**Pseudomonas putida phhB, Pterin-4-alpha-carbinolamine dehydratase**

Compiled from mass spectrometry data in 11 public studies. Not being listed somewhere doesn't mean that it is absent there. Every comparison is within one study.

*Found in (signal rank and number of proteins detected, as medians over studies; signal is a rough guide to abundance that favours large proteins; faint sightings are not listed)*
  cultured cells	no. 950 of 2100 (11 studies, middle half 440 to 1000)

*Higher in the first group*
  Pseudomonas putida KT2440 engineered strain 2595 | 24 h vs 8 h in deepwell plates | 1.9x (n=3)
  Pseudomonas putida KT2440 engineered strain 2595 | 48 h vs 8 h in deepwell plates | 2.7x (n=3)
  Pseudomonas putida KT2440 engineered strain 2595 | 24 h vs 8 h in tubes | 2x (n=3)
  Pseudomonas putida KT2440 engineered strain 2595 | 48 h vs 8 h in tubes | 2.7x (n=3)

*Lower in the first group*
  engineered Pseudomonas putida KT2440 strain 2162 cells | gacA deletion vs parent strain | 2.8x (n=4)
  Pseudomonas putida KT2440 cells | 0.5 uM PQQ vs DMSO, start-phase culture | 3.2x (n=4)
  Pseudomonas putida KT2440 cells | 50 uM PQQ vs DMSO, start-phase culture | 4.9x (n=4)